# PP_1099 Cold-shock domain family protein in Pseudomonas putida

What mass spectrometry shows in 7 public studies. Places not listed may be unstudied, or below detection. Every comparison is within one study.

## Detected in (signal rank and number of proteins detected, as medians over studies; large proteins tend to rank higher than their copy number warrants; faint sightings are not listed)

cultured cells	no. 270 of 1800 (7 studies, 95 to 730)

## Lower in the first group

Pseudomonas putida KT2440 wild-type strain cultures | acetate vs glucose as carbon source | 1.9× (n=3)
Pseudomonas putida KT2440 wild-type strain cultures | glucose with acetate vs glucose alone | 2.4× (n=3)
Pseudomonas putida KT2440 engineered strain 2595 | 24 h vs 8 h in deepwell plates | 2.2× (n=3)
Pseudomonas putida KT2440 engineered strain 2595 | 48 h vs 8 h in deepwell plates | 2.3× (n=3)
Pseudomonas putida KT2440 engineered strain 2595 | 24 h vs 8 h in tubes | 1.9× (n=3)
Pseudomonas putida KT2440 engineered strain 2595 | 48 h vs 8 h in tubes | 3.7× (n=3)
Pseudomonas putida KT2440 isoprenol-producing CRISPRi strains | CRISPRi of PP_0813, PP_0815, PP_1317 vs control strain | 1.6× (n=3)